== Cupriavidus metallidurans aptA – Beta-alanine-pyruvate aminotransferase ==

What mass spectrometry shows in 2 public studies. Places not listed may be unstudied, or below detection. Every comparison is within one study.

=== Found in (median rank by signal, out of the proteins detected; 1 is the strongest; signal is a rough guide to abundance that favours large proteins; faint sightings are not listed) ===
* cultured cells; rank 630 of 1900 (2 studies, 260 to 1000)

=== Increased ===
* Cupriavidus metallidurans CH34 cells in mineral water | copper ions (2 days) vs untreated | 3.4-fold (n=3)
* Cupriavidus metallidurans CH34 cells in mineral water | copper ions (3 days) vs untreated | 3.8-fold (n=3)
* Cupriavidus metallidurans CH34 cells in mineral water | copper ions (4 days) vs untreated | 4.3-fold (n=3)